== ALDH7A1 – Alpha-aminoadipic semialdehyde dehydrogenase in Bos taurus ==

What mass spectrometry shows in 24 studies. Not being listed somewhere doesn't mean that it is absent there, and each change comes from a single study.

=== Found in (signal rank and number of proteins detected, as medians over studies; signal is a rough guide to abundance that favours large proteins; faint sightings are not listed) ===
  liver [#73 of 720 (1 study)]
  embryo [#130 of 1700 (1 study)]
  kidney [#230 of 5200 (1 study)]
  4-6 cell embryo [#130 of 1600 (1 study)]
  8-12 cell embryo [#140 of 1600 (1 study)]
  anterior pituitary [#300 of 3800 (1 study)]
  blastocyst [#230 of 2200 (2 studies, 220 to 240)]
  oocytes [#150 of 840 (1 study)]
  arcuate nucleus [#350 of 4300 (1 study)]
  rumen epithelium [#350 of 3000 (1 study)]
  submandibular gland [#390 of 3100 (1 study)]
  rumen wall [#180 of 560 (1 study)]
  corpus luteum [#350 of 1700 (1 study)]
  granulosa cells [#570 of 4100 (1 study)]
  myoblasts [#770 of 4800 (1 study)]
  skeletal muscle [#340 of 940 (1 study)]
  longissimus thoracis muscle [#300 of 600 (1 study)]
  testis [#830 of 4400 (1 study)]
  cerebral cortex [#460 of 1200 (1 study)]
  MDBK cells [#780 of 3100 (1 study)]
  MDBK cells (Bos taurus with Caprine alphaherpesvirus 1) [#800 of 3100 (1 study)]
  endometrial epithelial cells [#630 of 1700 (1 study)]
  cumulus cells [#770 of 2100 (1 study)]
  sperm [#800 of 1700 (3 studies, 760 to 890)]

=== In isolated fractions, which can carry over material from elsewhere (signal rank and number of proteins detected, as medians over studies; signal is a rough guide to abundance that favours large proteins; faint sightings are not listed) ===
  heart, mitochondria [#170 of 3500 (1 study)]

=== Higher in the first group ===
  corpus luteum of German Fleckvieh dairy cows; pregnancy month >7 vs month 1-2: 3.6x (n=8)
  primary bovine myoblast lines derived from skeletal muscle and expanded in culture; conventional differentiation medium vs undifferentiated myoblasts in myoblast medium: 2.3x (n=2)